## Proteins co-purifying with the CLIP1-ROS1 fusion kinase in immortalized human astrocytes

The CLIP1-ROS1 fusion joins the microtubule-binding protein CLIP1 to the kinase domain of the ROS1 receptor tyrosine kinase, producing a constitutively active oncoprotein reported in gliomas. The fusion was expressed in immortalized normal human astrocytes and affinity-purified, and the co-purifying proteins were compared with purifications from empty-vector cells.

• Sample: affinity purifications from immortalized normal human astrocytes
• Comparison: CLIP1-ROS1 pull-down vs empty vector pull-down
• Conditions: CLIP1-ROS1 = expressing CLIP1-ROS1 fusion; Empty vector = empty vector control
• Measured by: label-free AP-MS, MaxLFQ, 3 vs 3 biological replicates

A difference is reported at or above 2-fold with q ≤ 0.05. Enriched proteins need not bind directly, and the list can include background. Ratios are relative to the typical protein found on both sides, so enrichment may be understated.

Of 470 proteins compared, 8 were enriched.

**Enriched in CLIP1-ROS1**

| Symbol | Description | Fold | Consistent replicates |
| --- | --- | --- | --- |
| PTPN11 | Tyrosine-protein phosphatase non-receptor type 11 | 5.2x | 3/3 |
| GRB2 | Growth factor receptor-bound protein 2 | 3.8x | 3/3 |
| S100A13 | Protein S100-A13 | 3.2x | 3/3 |
| S100A6 | Protein S100-A6 | 2.5x | 3/3 |
| HMGA1 | High mobility group protein HMG-I/HMG-Y | 2.5x | 3/3 |
| ANXA5 | Annexin A5 | 2.3x | 3/3 |
| CLIP1 | CAP-Gly domain-containing linker protein 1 | 2.3x | 3/3 |

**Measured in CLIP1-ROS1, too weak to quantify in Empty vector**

| Gene name | Name | Replicates detected |
| --- | --- | --- |
| ROS1 | Proto-oncogene tyrosine-protein kinase ROS | 3/3 |

The top enriched proteins are SHP2 (PTPN11) and GRB2, two phosphotyrosine-binding signalling proteins that link active receptor tyrosine kinases to RAS–MAPK signalling. The CLIP1 signal probably comes at least partly from the fusion bait itself.